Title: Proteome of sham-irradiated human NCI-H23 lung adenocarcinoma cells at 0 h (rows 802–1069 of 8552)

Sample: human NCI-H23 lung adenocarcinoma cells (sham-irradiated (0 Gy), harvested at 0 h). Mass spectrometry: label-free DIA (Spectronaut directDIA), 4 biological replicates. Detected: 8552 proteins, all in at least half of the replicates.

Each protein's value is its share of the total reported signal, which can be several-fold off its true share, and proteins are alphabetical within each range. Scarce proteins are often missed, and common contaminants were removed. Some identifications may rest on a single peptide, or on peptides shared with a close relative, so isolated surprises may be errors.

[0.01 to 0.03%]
FERM domain-containing protein (A0A8I5KWQ7); Aladin (AAAS); Cytosolic acyl coenzyme A thioester hydrolase (ACOT7); Double-stranded RNA-specific adenosine deaminase (ADAR); Adenylosuccinate lyase (ADSL); Adenosylhomocysteinase 3 (AHCYL2); Aminoacyl tRNA synthase complex-interacting multifunctional protein 1 (AIMP1); AH receptor-interacting protein (AIP); Alpha-aminoadipic semialdehyde dehydrogenase (ALDH7A1); 4-trimethylaminobutyraldehyde dehydrogenase (ALDH9A1); Dolichyl pyrophosphate Glc1Man9GlcNAc2 alpha-1,3-glucosyltransferase (ALG8); Ankyrin 2 (ANK2); Annexin A7 (ANXA7); AP-1 complex subunit beta-1 (AP1B1); AP-2 complex subunit alpha-2 (AP2A2); AP complex subunit sigma (AP2S1); Apolipoprotein E (APOE); MICOS complex subunit MIC26 (APOO); Adenine phosphoribosyltransferase (APRT); ADP-ribosylation factor 6 (ARF6); AT-rich interactive domain-containing protein 1A (ARID1A); ADP-ribosylation factor-like protein 1 (ARL1); ADP-ribosylation factor-like protein 8B (ARL8B); Actin-related protein 2/3 complex subunit 5-like protein (ARPC5L); ATP synthase peripheral stalk subunit F6, mitochondrial (ATP5PF); V-type proton ATPase subunit S1 (ATP6AP1); V-type proton ATPase catalytic subunit A (ATP6V1A); Lipid droplet-regulating VLDL assembly factor AUP1 (AUP1).
Branched-chain-amino-acid aminotransferase, mitochondrial (BCAT2); BRI3-binding protein (BRI3BP); eIF5-mimic protein 1 (BZW2); Caldesmon (CALD1); Adenylyl cyclase-associated protein 1 (CAP1); Mitochondrial potassium channel (CCDC51); CCN family member 1 (CCN1); CD151 antigen (CD151); Protein CDV3 homolog (CDV3); CUG triplet repeat, RNA binding protein 1, isoform CRA_c (CELF1); Chloride channel CLIC-like protein 1 (CLCC1); ATP-dependent Clp protease proteolytic subunit, mitochondrial (CLPP); COX assembly mitochondrial protein 2 homolog (CMC2); Protein CMSS1 (CMSS1); CCHC-type zinc finger nucleic acid binding protein (CNBP); Coatomer subunit beta' (COPB2); Coronin-1B (CORO1B); Cytochrome c oxidase assembly protein COX20, mitochondrial (COX20); Cartilage-associated protein (CRTAP); C-terminal-binding protein 1 (CTBP1); Catenin alpha-1 (CTNNA1); Cullin-3 (CUL3); Coxsackievirus and adenovirus receptor (CXADR); Cytochrome c1, heme protein, mitochondrial (CYC1); Dynactin subunit 2 (DCTN2); DCN1-like protein 4 (DCUN1D4); ATP-dependent RNA helicase DDX18 (DDX18); Probable ATP-dependent RNA helicase DDX23 (DDX23).
Probable ATP-dependent RNA helicase DDX46 (DDX46); 2,4-dienoyl-CoA reductase [(3E)-enoyl-CoA-producing], mitochondrial (DECR1); 7-dehydrocholesterol reductase (DHCR7); Dehydrogenase/reductase SDR family member 7B (DHRS7B); ATP-dependent RNA helicase DHX30 (DHX30); DnaJ homolog subfamily A member 1 (DNAJA1); DnaJ homolog subfamily C member 11 (DNAJC11); Mitochondrial import inner membrane translocase subunit TIM14 (DNAJC19); Dynamin-2 (DNM2); DNA (cytosine-5)-methyltransferase 1 (DNMT1); Dipeptidyl peptidase 3 (DPP3); Developmentally-regulated GTP-binding protein 1 (DRG1); Dynein light chain roadblock-type 1 (DYNLRB1); Enoyl-CoA delta isomerase 1, mitochondrial (ECI1); Epidermal growth factor receptor (EGFR); EH domain-containing protein 1 (EHD1); Eukaryotic translation initiation factor 2A (EIF2A); Eukaryotic translation initiation factor 3 subunit D (EIF3D); Eukaryotic translation initiation factor 3 subunit L (EIF3L); Eukaryotic translation initiation factor 4 gamma 2 (EIF4G2); Eukaryotic translation initiation factor 5 (EIF5); Elongin-B (ELOB); Ribosomal RNA small subunit methyltransferase NEP1 (EMG1); Protein enabled homolog (ENAH); Epoxide hydrolase 1 (EPHX1); GTPase Era, mitochondrial (ERAL1); Extended synaptotagmin-1 (ESYT1); Persulfide dioxygenase ETHE1, mitochondrial (ETHE1).
FAS-associated factor 2 (FAF2); Phenylalanine--tRNA ligase beta subunit (FARSB); Fatty acid synthase (FASN); FAST kinase domain-containing protein 2, mitochondrial (FASTKD2); Peptidyl-prolyl cis-trans isomerase FKBP2 (FKBP2); Peptidyl-prolyl cis-trans isomerase FKBP9 (FKBP9); Forkhead box protein K1 (FOXK1); Glucose-6-phosphate 1-dehydrogenase (G6PD); Polypeptide N-acetylgalactosaminyltransferase 5 (GALNT5); Glucose-6-phosphate isomerase (GPI); Glutathione S-transferase kappa 1 (GSTK1); Glutathione S-transferase omega-1 (GSTO1); HCLS1-associated protein X-1 (HAX1); Hepatoma-derived growth factor (HDGF); HEAT repeat-containing protein 1 (HEATR1); Beta-hexosaminidase subunit beta (HEXB); HLA class I histocompatibility antigen, C alpha chain (HLA-C); Signal peptide peptidase (HM13); High mobility group protein B3 (HMGB3); Heterogeneous nuclear ribonucleoprotein U-like protein 1 (HNRNPUL1); Very-long-chain 3-oxoacyl-CoA reductase (HSD17B12); Heat shock 70 kDa protein 4 (HSPA4); Isocitrate dehydrogenase [NADP], mitochondrial (IDH2); Isocitrate dehydrogenase [NAD] subunit beta, mitochondrial (IDH3B); Immediate early response 3-interacting protein 1 (IER3IP1); Insulin-like growth factor 2 mRNA-binding protein 1 (IGF2BP1); Integrin-linked kinase-associated serine/threonine phosphatase 2C (ILKAP); Importin-4 (IPO4).
Interferon regulatory factor 2-binding protein 2 (IRF2BP2); Integrin alpha-3 (ITGA3); Lysine demethylase 5A (KDM5A); Kinase D-interacting substrate of 220 kDa (KIDINS220); Kinesin-1 heavy chain (KIF5B); LIM and SH3 domain protein 1 (LASP1); Delta(14)-sterol reductase LBR (LBR); Lysophospholipid acyltransferase 5 (LPCAT3); Alpha-2-macroglobulin receptor-associated protein (LRPAP1); Leucine-rich repeat-containing protein 47 (LRRC47); U6 snRNA-associated Sm-like protein LSm3 (LSM3); Mesencephalic astrocyte-derived neurotrophic factor (MANF); Muscleblind-like protein 1 (MBNL1); DNA replication licensing factor MCM2 (MCM2); DNA replication licensing factor MCM6 (MCM6); Malignant T-cell-amplified sequence 1 (MCTS1); LRP chaperone MESD (MESD); Glutathione S-transferase 3, mitochondrial (MGST3); Large ribosomal subunit protein uL1m (MRPL1); Large ribosomal subunit protein uL23m (MRPL23); Large ribosomal subunit protein uL3m (MRPL3); Large ribosomal subunit protein mL39 (MRPL39); Large ribosomal subunit protein mL41 (MRPL41); Large ribosomal subunit protein bL9m (MRPL9); Small ribosomal subunit protein mS22 (MRPS22); Small ribosomal subunit protein mS23 (MRPS23); Small ribosomal subunit protein uS5m (MRPS5); Ribosome-recycling factor, mitochondrial (MRRF).
Metastasis-associated protein MTA2 (MTA2); NAD kinase 2, mitochondrial (NADK2); NADH dehydrogenase [ubiquinone] 1 alpha subcomplex subunit 10, mitochondrial (NDUFA10); NADH dehydrogenase [ubiquinone] 1 alpha subcomplex subunit 13 (NDUFA13); Cytochrome c oxidase subunit NDUFA4 (NDUFA4); NADH dehydrogenase [ubiquinone] 1 alpha subcomplex subunit 8 (NDUFA8); NADH dehydrogenase [ubiquinone] 1 alpha subcomplex assembly factor 3 (NDUFAF3); NADH dehydrogenase [ubiquinone] 1 alpha subcomplex assembly factor 4 (NDUFAF4); NADH dehydrogenase [ubiquinone] 1 beta subcomplex subunit 4 (NDUFB4); NADH dehydrogenase [ubiquinone] flavoprotein 2, mitochondrial (NDUFV2); Cysteine desulfurase (NFS1); Nucleolar and coiled-body phosphoprotein 1 (NOLC1); Puromycin-sensitive aminopeptidase (NPEPPS); GTPase NRas (NRAS); RNA cytosine C(5)-methyltransferase NSUN2 (NSUN2); Nuclear pore complex protein Nup205 (NUP205); Serine/threonine-protein kinase PAK 2 (PAK2); Protein-L-isoaspartate(D-aspartate) O-methyltransferase (PCMT1); PEST proteolytic signal-containing nuclear protein (PCNP); Programmed cell death 6-interacting protein (PDCD6IP); Pyruvate dehydrogenase protein X component, mitochondrial (PDHX); Pescadillo homolog (PES1); Prefoldin subunit 6 (PFDN6); ATP-dependent 6-phosphofructokinase, platelet type (PFKP); PHD finger-like domain-containing protein 5A (PHF5A); Phytanoyl-CoA hydroxylase-interacting protein (PHYHIP); 1-phosphatidylinositol 4,5-bisphosphate phosphodiesterase eta-1 (PLCH1); Procollagen-lysine,2-oxoglutarate 5-dioxygenase 1 (PLOD1).
Inorganic pyrophosphatase (PPA1); Peptidyl-prolyl cis-trans isomerase A (PPIA); Peroxiredoxin-4 (PRDX4); Protein arginine N-methyltransferase 5 (PRMT5); Endothelial protein C receptor (PROCR); Pre-mRNA-processing factor 6 (PRPF6); Prosaposin (PSAP); Proteasome subunit alpha type-5 (PSMA5); Proteasome subunit alpha type-6 (PSMA6); Proteasome subunit beta type-2 (PSMB2); Proteasome subunit beta type-7 (PSMB7); 26S proteasome regulatory subunit 7 (PSMC2); 26S proteasome regulatory subunit 6A (PSMC3); 26S proteasome non-ATPase regulatory subunit 1 (PSMD1); 26S proteasome non-ATPase regulatory subunit 12 (PSMD12); 26S proteasome non-ATPase regulatory subunit 13 (PSMD13); 26S proteasome non-ATPase regulatory subunit 3 (PSMD3); 26S proteasome non-ATPase regulatory subunit 8 (PSMD8); Proteasome activator complex subunit 1 (PSME1); Prostaglandin E synthase (PTGES); Poly(U)-binding-splicing factor PUF60 (PUF60); Pseudouridylate synthase 1 homolog (PUS1); KH domain-containing RNA-binding protein QKI (QKI); Rab11 family-interacting protein 1 (RAB11FIP1); DNA repair protein RAD50 (RAD50); E3 SUMO-protein ligase RanBP2 (RANBP2); RNA-binding protein 14 (RBM14); RNA-binding protein 25 (RBM25).
RNA-binding protein 39 (RBM39); Large ribosomal subunit protein uL29 (RPL35); Large ribosomal subunit protein eL43 (RPL37A); Ras-related protein R-Ras (RRAS); Ras-related protein R-Ras2 (RRAS2); Ribosome-binding protein 1 (RRBP1); Protein S100-A10 (S100A10); Scaffold attachment factor B1 (SAFB); Protein scribble homolog (SCRIB); Succinate dehydrogenase [ubiquinone] iron-sulfur subunit, mitochondrial (SDHB); Succinate dehydrogenase [ubiquinone] cytochrome b small subunit, mitochondrial (SDHD); SEC31 homolog A, COPII coat complex component (SEC31A); Translocation protein SEC63 homolog (SEC63); Selenide, water dikinase 1 (SEPHS1); Septin-11 (SEPTIN11); Septin-9 (SEPTIN9); Splicing factor 3A subunit 3 (SF3A3); Monocarboxylate transporter 1 (SLC16A1); SLC35A4 upstream open reading frame protein (SLC35A4); Structural maintenance of chromosomes protein 1A (SMC1A); Structural maintenance of chromosomes protein 3 (SMC3); U5 small nuclear ribonucleoprotein 40 kDa protein (SNRNP40); Small nuclear ribonucleoprotein E (SNRPE); Putative small nuclear ribonucleoprotein G-like protein 15 (SNRPGP15/SNRPG); Sorting nexin-3 (SNX3); SPRY domain-containing protein 4 (SPRYD4); Signal recognition particle 9 kDa protein (SRP9); Signal recognition particle receptor subunit alpha (SRPRA).
Serine/arginine-rich splicing factor 11 (SRSF11); Translocon-associated protein subunit gamma (SSR3); FACT complex subunit SSRP1 (SSRP1); Syntaxin-binding protein 3 (STXBP3); FACT complex subunit SPT16 (SUPT16H); Cytochrome c oxidase assembly protein COX16 homolog, mitochondrial (SYNJ2BP-COX16); Transaldolase (TALDO1); FAST kinase domain-containing protein 4 (TBRG4); Transcription factor A, mitochondrial (TFAM); Transmembrane emp24 domain-containing protein 2 (TMED2); Porimin (TMEM123); Protein kish-A (TMEM167A); Sigma intracellular receptor 2 (TMEM97); Thymosin beta-10 (TMSB10); Thymosin beta-4 (TMSB4X); Mitochondrial import receptor subunit TOM20 homolog (TOMM20); Mitochondrial import receptor subunit TOM34 (TOMM34); Tropomyosin 4 (TPM4); Tripeptidyl-peptidase 1 (TPP1); Nucleoprotein TPR (TPR); Translationally-controlled tumor protein (TPT1); Transformer-2 protein homolog alpha (TRA2A); Elongation factor Ts, mitochondrial (TSFM); Translocator protein (TSPO); Tubulin alpha-1C chain (TUBA1C); Tubulin beta-6 chain (TUBB6); Thioredoxin domain-containing protein 17 (TXNDC17); Splicing factor U2AF 65 kDa subunit (U2AF2).
Ubiquitin conjugating enzyme E2 D3 (UBE2D3); Ubiquitin-conjugating enzyme E2 L3 (UBE2L3); NEDD8-conjugating enzyme Ubc12 (UBE2M); Ubiquitin-like protein 5 (UBL5); UTP--glucose-1-phosphate uridylyltransferase (UGP2); Ubiquinol-cytochrome c reductase complex assembly factor 2 (UQCC2); Ubiquitin carboxyl-terminal hydrolase 5 (USP5); Valine--tRNA ligase (VARS1); Vasodilator-stimulated phosphoprotein (VASP); Vacuolar protein sorting-associated protein 29 (VPS29); WD repeat-containing protein 18 (WDR18); WD repeat-containing protein 43 (WDR43); 5'-3' exoribonuclease 2 (XRN2); Tyrosine-protein kinase Yes (YES1); Synaptobrevin homolog YKT6 (YKT6); Abscission/NoCut checkpoint regulator (ZFYVE19).